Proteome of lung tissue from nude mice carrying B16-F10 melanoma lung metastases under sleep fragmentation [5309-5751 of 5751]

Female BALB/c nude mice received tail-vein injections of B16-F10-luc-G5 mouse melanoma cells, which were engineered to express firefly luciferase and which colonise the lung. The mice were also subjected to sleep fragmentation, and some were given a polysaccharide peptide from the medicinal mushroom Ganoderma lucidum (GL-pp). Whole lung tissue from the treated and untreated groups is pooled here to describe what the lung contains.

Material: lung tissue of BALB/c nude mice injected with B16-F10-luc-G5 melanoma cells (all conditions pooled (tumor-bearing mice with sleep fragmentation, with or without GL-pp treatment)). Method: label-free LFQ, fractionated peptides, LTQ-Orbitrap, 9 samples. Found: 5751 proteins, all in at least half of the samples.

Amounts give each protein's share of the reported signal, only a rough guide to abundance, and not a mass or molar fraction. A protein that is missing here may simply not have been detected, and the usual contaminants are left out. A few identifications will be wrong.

rank,gene_name,protein,amount (ppm)
5309,Eif4enif1,Eukaryotic translation initiation factor 4E transporter,1.8
5310,Homer1,Homer protein homolog 1,1.8
5311,Ndufaf7,"Protein arginine methyltransferase NDUFAF7, mitochondrial",1.8
5312,Ppp1r10,Serine/threonine-protein phosphatase 1 regulatory subunit 10,1.8
5313,Med15,Mediator of RNA polymerase II transcription subunit 15,1.8
5314,Jmjd6,Bifunctional arginine demethylase and lysyl-hydroxylase JMJD6,1.8
5315,Golga7,Golgin subfamily A member 7,1.8
5316,Vps39,Vam6/Vps39-like protein,1.8
5317,Gpn1,GPN-loop GTPase 1,1.8
5318,Rufy3,Protein RUFY3,1.8
5319,Kif15,Kinesin-like protein KIF15,1.8
5320,Baz1a,Bromodomain adjacent to zinc finger domain protein 1A,1.8
5321,Rab4a,Ras-related protein Rab-4A,1.8
5322,Cpt1b,"Carnitine O-palmitoyltransferase 1, muscle isoform",1.8
5323,Tox4,TOX high mobility group box family member 4,1.8
5324,Ckap2,Cytoskeleton-associated protein 2,1.8
5325,Tubgcp3,Gamma-tubulin complex component 3,1.8
5326,Dnaaf5,Dynein axonemal assembly factor 5,1.8
5327,Agap1,"Arf-GAP with GTPase, ANK repeat and PH domain-containing protein 1",1.8
5328,Cdc42se2,CDC42 small effector protein 2,1.8
5329,Ltbp3,Latent-transforming growth factor beta-binding protein 3,1.8
5330,Trmt6,tRNA (adenine(58)-N(1))-methyltransferase non-catalytic subunit TRM6,1.8
5331,Alg1,Chitobiosyldiphosphodolichol beta-mannosyltransferase,1.8
5332,Dnajc17,DnaJ homolog subfamily C member 17,1.8
5333,P4ha2,Prolyl 4-hydroxylase subunit alpha-2,1.8
5334,Arl11,ADP-ribosylation factor-like protein 11,1.8
5335,Rars2,"Probable arginine--tRNA ligase, mitochondrial",1.8
5336,Eif1a,Eukaryotic translation initiation factor 1A,1.8
5337,Micall1,MICAL-like protein 1,1.8
5338,Gm15114,Predicted gene 15114,1.8
5339,Cdc42ep2,Cdc42 effector protein 2,1.8
5340,Hars2,"Histidine--tRNA ligase, mitochondrial",1.8
5341,Gnpda2,Glucosamine-6-phosphate deaminase 2,1.8
5342,Mat1a,S-adenosylmethionine synthase isoform type-1,1.8
5343,Ncdn,Neurochondrin,1.8
5344,Lrrc45,Leucine-rich repeat-containing protein 45,1.8
5345,Pus10,tRNA pseudouridine synthase Pus10,1.7
5346,Rgs3,Regulator of G-protein signaling 3,1.7
5347,Cers4,Ceramide synthase 4,1.7
5348,Hmcn1,Hemicentin-1,1.7
5349,Nck2,Cytoplasmic protein NCK2,1.7
5350,C2cd5,C2 domain-containing protein 5,1.7
5351,Bcs1l,Mitochondrial chaperone BCS1,1.7
5352,Bltp2,Bridge-like lipid transfer protein family member 2,1.7
5353,Cers5,Ceramide synthase 5,1.7
5354,Maip1,"m-AAA protease-interacting protein 1, mitochondrial",1.7
5355,Stard8,StAR-related lipid transfer protein 8,1.7
5356,Wdtc1,WD and tetratricopeptide repeats protein 1,1.7
5357,Tmem260,Protein O-mannosyl-transferase TMEM260,1.7
5358,Smpdl3a,Cyclic GMP-AMP phosphodiesterase SMPDL3A,1.7
5359,Nt5dc2,5'-nucleotidase domain containing 2,1.7
5360,Olfml3,Olfactomedin-like protein 3,1.7
5361,Bad,Bcl2-associated agonist of cell death,1.7
5362,Dcaf5,DDB1- and CUL4-associated factor 5,1.7
5363,Tmcc1,Transmembrane and coiled-coil domains protein 1,1.7
5364,Fbxo3,F-box only protein 3,1.7
5365,Proc,Vitamin K-dependent protein C,1.7
5366,Osbpl5,Oxysterol-binding protein-related protein 5,1.7
5367,Dnajc19/Dnajc15,Mitochondrial import inner membrane translocase subunit TIM14,1.7
5368,Sap130,Histone deacetylase complex subunit SAP130,1.7
5369,Mtnd1,NADH-ubiquinone oxidoreductase chain 1,1.7
5370,Mettl2,tRNA N(3)-cytidine methyltransferase METTL2,1.7
5371,Ndufaf5,"Arginine-hydroxylase NDUFAF5, mitochondrial",1.7
5372,Psmg3,Proteasome assembly chaperone 3,1.7
5373,Crtc3,CREB-regulated transcription coactivator 3,1.7
5374,Sec14l1,SEC14-like protein 1,1.6
5375,Kctd15,BTB/POZ domain-containing protein KCTD15,1.6
5376,P01630,Ig kappa chain V-II region 7S34.1,1.6
5377,Slc25a32,Solute carrier family 25 member 32,1.6
5378,Slfn9,Schlafen family member 9,1.6
5379,Dlc1,Rho GTPase-activating protein 7,1.6
5380,Obsl1,Obscurin-like protein 1,1.6
5381,Wrnip1,ATPase WRNIP1,1.6
5382,Fyttd1,UAP56-interacting factor,1.6
5383,B4galt1,"Beta-1,4-galactosyltransferase 1",1.6
5384,Pgap1,GPI inositol-deacylase,1.6
5385,Eln,Elastin,1.6
5386,Macroh2a2,Core histone macro-H2A.2,1.6
5387,Mon1b,Vacuolar fusion protein MON1 homolog B,1.6
5388,Pla2g15,Lysosomal phospholipase A and acyltransferase,1.6
5389,Med17,Mediator of RNA polymerase II transcription subunit 17,1.6
5390,Ttc8,Tetratricopeptide repeat protein 8,1.6
5391,Ntmt1,N-terminal Xaa-Pro-Lys N-methyltransferase 1,1.6
5392,Med13,Mediator of RNA polymerase II transcription subunit 13,1.6
5393,Gnl2,Nucleolar GTP-binding protein 2,1.6
5394,Znf185,Zinc finger protein 185,1.6
5395,Ranbp10,Ran-binding protein 10,1.6
5396,C1galt1,Glycoprotein-N-acetylgalactosamine 3-beta-galactosyltransferase 1,1.6
5397,Ccnb1,G2/mitotic-specific cyclin-B1,1.6
5398,Sccpdh,Saccharopine dehydrogenase-like oxidoreductase,1.6
5399,Dmap1,DNA methyltransferase 1-associated protein 1,1.6
5400,Art4,Ecto-ADP-ribosyltransferase 4,1.6
5401,Mcl1,Induced myeloid leukemia cell differentiation protein Mcl-1 homolog,1.5
5402,Ints14,Integrator complex subunit 14,1.5
5403,Wdr47,WD repeat-containing protein 47,1.5
5404,Cd38,ADP-ribosyl cyclase/cyclic ADP-ribose hydrolase 1,1.5
5405,Pid1,"PTB-containing, cubilin and LRP1-interacting protein",1.5
5406,Txndc15,Thioredoxin domain-containing protein 15,1.5
5407,Msto1,Protein misato homolog 1,1.5
5408,Helz2,3'-5' exoribonuclease HELZ2,1.5
5409,Q9D7E4,UPF0449 protein C19orf25 homolog,1.5
5410,Dusp22,Dual specificity protein phosphatase 22,1.5
5411,Sephs2,"Selenide, water dikinase 2",1.5
5412,Zfp825,Zinc finger protein 825,1.5
5413,Pnpla8,Calcium-independent phospholipase A2-gamma,1.5
5414,Mpdz,Multiple PDZ domain protein,1.5
5415,Chd2/Chd1,Chromodomain-helicase-DNA-binding protein 2,1.5
5416,Mbl1,Mannose-binding protein A,1.5
5417,Rrp8,Ribosomal RNA-processing protein 8,1.5
5418,Mtmr12,Myotubularin-related protein 12,1.5
5419,Ccdc137,Coiled-coil domain-containing protein 137,1.5
5420,Gorab,RAB6-interacting golgin,1.5
5421,Cdk19/Cdk8,Cyclin-dependent kinase 19,1.5
5422,Pip5k1c,Phosphatidylinositol 4-phosphate 5-kinase type-1 gamma,1.5
5423,Cab39l,Calcium-binding protein 39-like,1.5
5424,Nop9,Nucleolar protein 9,1.5
5425,Tmbim6,Bax inhibitor 1,1.5
5426,Septin5,Septin-5,1.5
5427,Cerk,Ceramide kinase,1.4
5428,Tnnc2,"Troponin C, skeletal muscle",1.4
5429,Aplf,Aprataxin and PNK-like factor,1.4
5430,Osbpl2,Oxysterol-binding protein-related protein 2,1.4
5431,Bltp3a,Bridge-like lipid transfer protein family member 3A,1.4
5432,Ncapd3,Condensin-2 complex subunit D3,1.4
5433,Irak1,Interleukin-1 receptor-associated kinase 1,1.4
5434,Txn2,"Thioredoxin, mitochondrial",1.4
5435,Tmem126a,Transmembrane protein 126A,1.4
5436,Itga7,Integrin alpha-7,1.4
5437,Adcy4,Adenylate cyclase type 4,1.4
5438,Pfkfb4,"6-phosphofructo-2-kinase/fructose-2,6-bisphosphatase 4",1.4
5439,Mettl21A,Protein N-lysine methyltransferase METTL21A,1.4
5440,Casp7,Caspase-7,1.4
5441,Ptpre,Receptor-type tyrosine-protein phosphatase epsilon,1.4
5442,Acad12,"Acyl-Coenzyme A dehydrogenase family, member 12",1.4
5443,Pcmtd1,Protein-L-isoaspartate O-methyltransferase domain-containing protein 1,1.4
5444,Nol3,Nucleolar protein 3,1.4
5445,Cd180,CD180 antigen,1.4
5446,Fbxo30,F-box only protein 30,1.4
5447,Pkd2,Polycystin-2,1.4
5448,Fam120c,Constitutive coactivator of PPAR-gamma-like protein 2,1.4
5449,Ighv1-15,Immunoglobulin heavy variable 1-15,1.4
5450,Pdzd8,PDZ domain-containing protein 8,1.4
5451,Sbf2,Myotubularin-related protein 13,1.4
5452,Bach1,Transcription regulator protein BACH1,1.4
5453,Cbx8,Chromobox protein homolog 8,1.4
5454,Tango2,Transport and Golgi organization 2 homolog,1.4
5455,Klkb1,Plasma kallikrein,1.4
5456,Cyp2j6,Cytochrome P450 2J6,1.4
5457,Taok2,Serine/threonine-protein kinase TAO2,1.4
5458,Foxred1,FAD-dependent oxidoreductase domain-containing protein 1,1.4
5459,Pnpla7,Patatin-like phospholipase domain-containing protein 7,1.4
5460,Mybpc3,"Myosin-binding protein C, cardiac-type",1.3
5461,Med24,Mediator of RNA polymerase II transcription subunit 24,1.3
5462,Habp4,Intracellular hyaluronan-binding protein 4,1.3
5463,Plk1,Serine/threonine-protein kinase PLK1,1.3
5464,Bccip,BRCA2 and CDKN1A-interacting protein,1.3
5465,Kat7,Histone acetyltransferase KAT7,1.3
5466,Prkdc,DNA-dependent protein kinase catalytic subunit,1.3
5467,Nppa,Natriuretic peptides A,1.3
5468,Taf7,Transcription initiation factor TFIID subunit 7,1.3
5469,Kif1c,Kinesin-like protein KIF1C,1.3
5470,Ehbp1,EH domain-binding protein 1,1.3
5471,Gpx7,Glutathione peroxidase 7,1.3
5472,Thbs3,Thrombospondin-3,1.3
5473,Pla2g6,85/88 kDa calcium-independent phospholipase A2,1.3
5474,Trip13,Pachytene checkpoint protein 2 homolog,1.3
5475,Rgs6,Regulator of G-protein signaling 6,1.3
5476,Diaph3,Protein diaphanous homolog 3,1.3
5477,P3h3,Prolyl 3-hydroxylase 3,1.3
5478,Rps6kc1,Ribosomal protein S6 kinase delta-1,1.3
5479,Polr3d,DNA-directed RNA polymerase III subunit RPC4,1.3
5480,Slc25a23,Mitochondrial adenyl nucleotide antiporter SLC25A23,1.3
5481,Nckipsd,NCK-interacting protein with SH3 domain,1.3
5482,Gvin1,Interferon-induced very large GTPase 1,1.3
5483,Tle3,Transducin-like enhancer protein 3,1.3
5484,Mpv17,Mitochondrial inner membrane protein Mpv17,1.3
5485,Sgms1,Phosphatidylcholine:ceramide cholinephosphotransferase 1,1.3
5486,Ddx55,ATP-dependent RNA helicase DDX55,1.3
5487,Smg5,Nonsense-mediated mRNA decay factor SMG5,1.3
5488,Ttc5,Tetratricopeptide repeat protein 5,1.3
5489,Tyk2,Non-receptor tyrosine-protein kinase TYK2,1.3
5490,Efnb2,Ephrin-B2,1.3
5491,Pex10,Peroxisome biogenesis factor 10,1.2
5492,Taf10,Transcription initiation factor TFIID subunit 10,1.2
5493,Ly75,Lymphocyte antigen 75,1.2
5494,Plxnc1,Plexin-C1,1.2
5495,Casc3,Protein CASC3,1.2
5496,Ltbp2,Latent-transforming growth factor beta-binding protein 2,1.2
5497,Ppp2r5c,Serine/threonine-protein phosphatase 2A 56 kDa regulatory subunit gamma isoform,1.2
5498,Gigyf1,GRB10-interacting GYF protein 1,1.2
5499,Pla2r1,Secretory phospholipase A2 receptor,1.2
5500,Fhip2a,FHF complex subunit HOOK interacting protein 2A,1.2
5501,Nol8,Nucleolar protein 8,1.2
5502,Ptbp2,Polypyrimidine tract-binding protein 2,1.2
5503,Hemk2,Methyltransferase HEMK2,1.2
5504,Chdh,"Choline dehydrogenase, mitochondrial",1.2
5505,Tars3,"Threonine--tRNA ligase 2, cytoplasmic",1.2
5506,Fam83h,Protein FAM83H,1.2
5507,S1pr1,Sphingosine 1-phosphate receptor 1,1.2
5508,Tep1,Telomerase protein component 1,1.2
5509,Rnaseh2a,Ribonuclease H2 subunit A,1.2
5510,Cep97,Centrosomal protein of 97 kDa,1.2
5511,Ift52,Intraflagellar transport protein 52 homolog,1.2
5512,Slc15a4,Solute carrier family 15 member 4,1.2
5513,Pdzd11,PDZ domain-containing protein 11,1.2
5514,Tmem201,Transmembrane protein 201,1.2
5515,Oscp1,Protein OSCP1,1.1
5516,Mapkap1,Target of rapamycin complex 2 subunit MAPKAP1,1.1
5517,Capn7,Calpain-7,1.1
5518,Micall2,MICAL-like protein 2,1.1
5519,Ash2l,Set1/Ash2 histone methyltransferase complex subunit ASH2,1.1
5520,Gm12695,Uncharacterized protein C1orf87 homolog,1.1
5521,Ell,RNA polymerase II elongation factor ELL,1.1
5522,Hyal2,Hyaluronidase-2,1.1
5523,Hbq1b,Globin d1,1.1
5524,Wars2,"Tryptophan--tRNA ligase, mitochondrial",1.1
5525,Ints6,Integrator complex subunit 6,1.1
5526,Mmrn2,Multimerin-2,1.1
5527,Zc3h7a,Zinc finger CCCH type containing 7 A,1.1
5528,Mtcl1,Microtubule cross-linking factor 1,1.1
5529,Pdpk1,3-phosphoinositide-dependent protein kinase 1,1.1
5530,Rbm47,RNA-binding protein 47,1.1
5531,Itprip,"Inositol 1,4,5-trisphosphate receptor-interacting protein",1.1
5532,Xpnpep2,Xaa-Pro aminopeptidase 2,1.1
5533,Wwtr1,WW domain-containing transcription regulator protein 1,1.1
5534,Clptm1l,Lipid scramblase CLPTM1L,1.1
5535,Wdr55,WD repeat-containing protein 55,1.1
5536,Frmd6,FERM domain-containing protein 6,1.1
5537,Polr1c,DNA-directed RNA polymerases I and III subunit RPAC1,1.1
5538,Znf281,Zinc finger protein 281,1.1
5539,Vsnl1,Visinin-like protein 1,1.1
5540,Anapc13,Anaphase-promoting complex subunit 13,1
5541,Vezt,Vezatin,1
5542,Smug1,Single-strand selective monofunctional uracil DNA glycosylase,1
5543,Emc7,Endoplasmic reticulum membrane protein complex subunit 7,1
5544,Med23,Mediator of RNA polymerase II transcription subunit 23,1
5545,Atpaf1,ATP synthase mitochondrial F1 complex assembly factor 1,1
5546,Txnrd3,Thioredoxin reductase 3,1
5547,Slc16a11,Monocarboxylate transporter 11,1
5548,Atad2,ATPase family AAA domain-containing protein 2,1
5549,Zfp37,Zinc finger protein 37,1
5550,Mrpl16,Large ribosomal subunit protein uL16m,1
5551,Ints12,Integrator complex subunit 12,1
5552,Ttl,Tubulin--tyrosine ligase,1
5553,Shroom4,Protein Shroom4,1
5554,Acad11,Acyl-CoA dehydrogenase family member 11,1
5555,Taf2,Transcription initiation factor TFIID subunit 2,0.99
5556,Pax3/Pax7,Paired box protein Pax-3,0.99
5557,Crppa,D-ribitol-5-phosphate cytidylyltransferase,0.99
5558,Mrpl10,Large ribosomal subunit protein uL10m,0.99
5559,Ppip5k2,Inositol hexakisphosphate and diphosphoinositol-pentakisphosphate kinase 2,0.98
5560,Fchsd2,F-BAR and double SH3 domains protein 2,0.97
5561,Trappc4,Trafficking protein particle complex subunit 4,0.97
5562,Lrrc20,Leucine-rich repeat-containing protein 20,0.97
5563,Dnaaf9,Dynein axonemal assembly factor 9,0.96
5564,Stfa3,Stefin-3,0.96
5565,Mrps11,Small ribosomal subunit protein uS11m,0.96
5566,Tyw5,tRNA wybutosine-synthesizing protein 5,0.96
5567,Abl2/Abl1,Tyrosine-protein kinase ABL2,0.96
5568,Rdh10,Retinol dehydrogenase 10,0.96
5569,Qrsl1,"Glutamyl-tRNA(Gln) amidotransferase subunit A, mitochondrial",0.95
5570,Mea1,Male-enhanced antigen 1,0.95
5571,Usp34,Ubiquitin carboxyl-terminal hydrolase 34,0.94
5572,Litaf,Lipopolysaccharide-induced tumor necrosis factor-alpha factor homolog,0.94
5573,Rhpn2,Rhophilin-2,0.94
5574,Nme6,Nucleoside diphosphate kinase 6,0.94
5575,Cyld,Ubiquitin carboxyl-terminal hydrolase CYLD,0.93
5576,Cers6,Ceramide synthase 6,0.93
5577,Tdp1,Tyrosyl-DNA phosphodiesterase 1,0.92
5578,Cdan1,Codanin-1,0.92
5579,Iqgap3,IQ motif containing GTPase activating protein 3,0.91
5580,Kdm5a,Lysine-specific demethylase 5A,0.91
5581,Arhgap4,Rho GTPase activating protein 4,0.89
5582,Casp1,Caspase-1,0.89
5583,Slc37a2,Glucose-6-phosphate exchanger SLC37A2,0.89
5584,Gpt2,Alanine aminotransferase 2,0.88
5585,Nol10,Nucleolar protein 10,0.88
5586,Traf6,TNF receptor-associated factor 6,0.88
5587,Rbsn,Rabenosyn-5,0.88
5588,C6,Complement component C6,0.87
5589,Nob1,RNA-binding protein NOB1,0.86
5590,Gnaz,Guanine nucleotide-binding protein G(z) subunit alpha,0.86
5591,Arid2,AT-rich interactive domain-containing protein 2,0.85
5592,Scoc,Short coiled-coil protein,0.85
5593,Gtf3c3,"General transcription factor IIIC, polypeptide 3",0.85
5594,Chd8,Chromodomain-helicase-DNA-binding protein 8,0.84
5595,Tnrc6c,Trinucleotide repeat-containing gene 6C protein,0.84
5596,Orc4,Origin recognition complex subunit 4,0.84
5597,Med4,Mediator of RNA polymerase II transcription subunit 4,0.84
5598,Ipo8,Importin-8,0.84
5599,Fam89b,Leucine repeat adapter protein 25,0.84
5600,Atp2a1,Sarcoplasmic/endoplasmic reticulum calcium ATPase 1,0.84
5601,Msh3,DNA mismatch repair protein Msh3,0.83
5602,Shcbp1,SHC SH2 domain-binding protein 1,0.82
5603,Dcun1d2,DCN1-like protein 2,0.81
5604,Myl1,"Myosin light chain 1/3, skeletal muscle isoform",0.81
5605,Kif23,Kinesin-like protein KIF23,0.8
5606,Noc4l,Nucleolar complex protein 4 homolog,0.8
5607,Gpam,"Glycerol-3-phosphate acyltransferase 1, mitochondrial",0.8
5608,Oasl2,2'-5'-oligoadenylate synthase-like protein 2,0.8
5609,Golga1,Golgin subfamily A member 1,0.79
5610,Nudt18,8-oxo-dGDP phosphatase NUDT18,0.78
5611,Pogz,Pogo transposable element with ZNF domain,0.78
5612,Lox,Protein-lysine 6-oxidase,0.78
5613,Tlr2,Toll-like receptor 2,0.77
5614,Ddr2,Discoidin domain-containing receptor 2,0.77
5615,Pgam5,"Serine/threonine-protein phosphatase PGAM5, mitochondrial",0.77
5616,Gga3,ADP-ribosylation factor-binding protein GGA3,0.77
5617,Mis12,Protein MIS12 homolog,0.76
5618,Nfix,Nuclear factor 1 X-type,0.76
5619,Nip7,60S ribosome subunit biogenesis protein NIP7 homolog,0.76
5620,Minpp1,Multiple inositol polyphosphate phosphatase 1,0.76
5621,Prcc,Papillary Renal Cell carcinoma (Translocation-associated),0.76
5622,Tp53rkb,EKC/KEOPS complex subunit Tp53rkb,0.75
5623,Cradd,Death domain-containing protein CRADD,0.75
5624,Akap11,A kinase anchor protein 11,0.75
5625,Xpo6,Exportin-6,0.74
5626,Ssh3,Protein phosphatase Slingshot homolog 3,0.74
5627,Itfg1,T-cell immunomodulatory protein,0.74
5628,Plscr4,Phospholipid scramblase 4,0.73
5629,Cbx6,Chromobox protein homolog 6,0.73
5630,Phax,Phosphorylated adapter RNA export protein,0.73
5631,Mrpl18,Large ribosomal subunit protein uL18m,0.73
5632,Nudt7,Peroxisomal coenzyme A diphosphatase NUDT7,0.72
5633,Prpf40b,Pre-mRNA-processing factor 40 homolog B,0.72
5634,Spef1,Sperm flagellar protein 1,0.72
5635,Kti12,Protein KTI12 homolog,0.71
5636,Exoc3l4,Exocyst complex component 3-like protein 4,0.71
5637,Spry4,Protein sprouty homolog 4,0.71
5638,Atm,Serine-protein kinase ATM,0.71
5639,Timm8b,Mitochondrial import inner membrane translocase subunit Tim8 B,0.7
5640,Dusp23,Dual specificity protein phosphatase 23,0.69
5641,Zfx,Zinc finger X-chromosomal protein,0.69
5642,Znf219,Zinc finger protein 219,0.69
5643,Phka2,"Phosphorylase b kinase regulatory subunit alpha, liver isoform",0.68
5644,Eef1a2,Elongation factor 1-alpha 2,0.68
5645,Nr2f2/Nr2f1,COUP transcription factor 2,0.68
5646,Smn1,Survival motor neuron protein,0.67
5647,Cib1,Calcium and integrin-binding protein 1,0.67
5648,Ddx31,ATP-dependent DNA helicase DDX31,0.67
5649,Paxip1,PAX-interacting protein 1,0.67
5650,Txnip,Thioredoxin-interacting protein,0.66
5651,Ulk3,Serine/threonine-protein kinase ULK3,0.66
5652,Slc25a42,Mitochondrial coenzyme A transporter SLC25A42,0.66
5653,Pld4,5'-3' exonuclease PLD4,0.66
5654,Fam162b,Protein FAM162B,0.65
5655,Maged2,Melanoma-associated antigen D1,0.65
5656,Sap18,Histone deacetylase complex subunit SAP18,0.64
5657,Katna1,Katanin p60 ATPase-containing subunit A1,0.64
5658,Pcdha4/Pcdhga4,Protocadherin alpha-4,0.64
5659,Rpp25l,Ribonuclease P protein subunit p25-like protein,0.64
5660,Trappc2,Trafficking protein particle complex subunit 2,0.63
5661,Ubn2,Ubinuclein-2,0.63
5662,Pola2,DNA polymerase alpha subunit B,0.63
5663,Il18bp,Interleukin-18-binding protein,0.63
5664,Gpcpd1,Glycerophosphocholine phosphodiesterase GPCPD1,0.62
5665,Prkce,Protein kinase C epsilon type,0.62
5666,Fem1b,Protein fem-1 homolog B,0.62
5667,Noa1,Nitric oxide-associated protein 1,0.61
5668,Ercc4,DNA repair endonuclease XPF,0.6
5669,Rbm34,RNA-binding protein 34,0.6
5670,Ppm1l,Protein phosphatase 1L,0.6
5671,Mtpap,"Poly(A) RNA polymerase, mitochondrial",0.6
5672,Fpgs,"Folylpolyglutamate synthase, mitochondrial",0.6
5673,Mtatp6,ATP synthase F(0) complex subunit a,0.59
5674,Trappc13,Trafficking protein particle complex subunit 13,0.59
5675,Tut1,Speckle targeted PIP5K1A-regulated poly(A) polymerase,0.58
5676,Stxbp4,Syntaxin-binding protein 4,0.58
5677,Arhgef25,Rho guanine nucleotide exchange factor 25,0.58
5678,Akt1s1,Proline-rich AKT1 substrate 1,0.57
5679,Tsen34,tRNA-splicing endonuclease subunit Sen34,0.57
5680,Tsen54,tRNA-splicing endonuclease subunit Sen54,0.57
5681,Ube3b,Ubiquitin-protein ligase E3B,0.57
5682,Gmip,GEM-interacting protein,0.56
5683,Uxs1,UDP-glucuronic acid decarboxylase 1,0.56
5684,Vps41,Vacuolar protein sorting-associated protein 41 homolog,0.56
5685,Slc30a6,Zinc transporter 6,0.56
5686,Ube2d2/Ube2d3,Ubiquitin-conjugating enzyme E2 D2,0.56
5687,Taf1,Transcription initiation factor TFIID subunit 1,0.55
5688,Fdft1,Squalene synthase,0.55
5689,Hfe,Hereditary hemochromatosis protein homolog,0.55
5690,Smg6,Telomerase-binding protein EST1A,0.55
5691,Man2a2,Alpha-mannosidase 2x,0.54
5692,Tmc6,Transmembrane channel-like protein 6,0.53
5693,Abcd4,Lysosomal cobalamin transporter ABCD4,0.52
5694,Dctn6,Dynactin subunit 6,0.5
5695,Tfb1m,"Dimethyladenosine transferase 1, mitochondrial",0.49
5696,Hpgds,Hematopoietic prostaglandin D synthase,0.48
5697,Ints15,Integrator complex subunit 15,0.48
5698,Mboat2,Membrane-bound glycerophospholipid O-acyltransferase 2,0.47
5699,Bsdc1,BSD domain-containing protein 1,0.47
5700,Dnm3,Dynamin-3,0.46
5701,Ddx50,ATP-dependent RNA helicase DDX50,0.46
5702,Stard3,StAR-related lipid transfer protein 3,0.46
5703,Slc25a17,Peroxisomal membrane protein PMP34,0.45
5704,Syn2,Synapsin-2,0.44
5705,Nrf1,Nuclear respiratory factor 1,0.44
5706,Sms,Spermine synthase,0.44
5707,Ldhd,"Probable D-lactate dehydrogenase, mitochondrial",0.43
5708,Hps1,BLOC-3 complex member HPS1,0.42
5709,Gpatch8,G patch domain-containing protein 8,0.42
5710,Kctd21,BTB/POZ domain-containing protein KCTD21,0.42
5711,Igkv16-104,Immunoglobulin kappa variable 16-104,0.41
5712,Noc3l,Nucleolar complex protein 3 homolog,0.41
5713,Thap11,THAP domain-containing protein 11,0.41
5714,Ubn1,Ubinuclein-1,0.41
5715,Map4k1,Mitogen-activated protein kinase kinase kinase kinase 1,0.41
5716,Mmtag2,Multiple myeloma tumor-associated protein 2 homolog,0.4
5717,Slc25a16,Solute carrier family 25 member 16,0.39
5718,Cntn3,Contactin-3,0.37
5719,Abt1,Activator of basal transcription 1,0.36
5720,Abcg2,Broad substrate specificity ATP-binding cassette transporter ABCG2,0.36
5721,Dnttip1,Deoxynucleotidyltransferase terminal-interacting protein 1,0.35
5722,Madd,MAP kinase-activating death domain protein,0.35
5723,Cxcl12,Stromal cell-derived factor 1,0.35
5724,Cep41,Centrosomal protein of 41 kDa,0.35
5725,Ankrd27,Ankyrin repeat domain-containing protein 27,0.34
5726,R3hcc1,R3H and coiled-coil domain-containing protein 1,0.34
5727,Pnpla6,Patatin-like phospholipase domain-containing protein 6,0.34
5728,Card6,"Caspase recruitment domain family, member 6",0.34
5729,Pm20d1,N-fatty-acyl-amino acid synthase/hydrolase PM20D1,0.33
5730,Gpc6,Glypican-6,0.33
5731,Stk11,Serine/threonine-protein kinase STK11,0.32
5732,Terf2ip,Telomeric repeat-binding factor 2-interacting protein 1,0.3
5733,Zfp36l2,mRNA decay activator protein ZFP36L2,0.28
5734,Orc5,Origin recognition complex subunit 5,0.28
5735,Map3k7,Mitogen-activated protein kinase kinase kinase 7,0.27
5736,A0A087WQH8,,0.26
5737,Aars2,"Alanine--tRNA ligase, mitochondrial",0.26
5738,Rce1,CAAX prenyl protease 2,0.26
5739,Dph6,Diphthine--ammonia ligase,0.26
5740,R3hcc1l,Coiled-coil domain-containing protein R3HCC1L,0.25
5741,Hirip3,HIRA-interacting protein 3,0.23
5742,Plekhg3,Pleckstrin homology domain-containing family G member 3,0.22
5743,Hmg20a,High mobility group protein 20A,0.21
5744,Mamdc2,MAM domain-containing protein 2,0.2
5745,Timeless,Protein timeless homolog,0.19
5746,Kdm2a,Lysine-specific demethylase 2A,0.17
5747,Nod1,Nucleotide-binding oligomerization domain-containing protein 1,0.16
5748,Nrde2,Nuclear exosome regulator NRDE2,0.096
5749,Dsg2,Desmoglein-2,0.093
5750,Als2cl,ALS2 C-terminal-like protein,0.074
5751,Lrrc14,Leucine-rich repeat-containing protein 14,0.048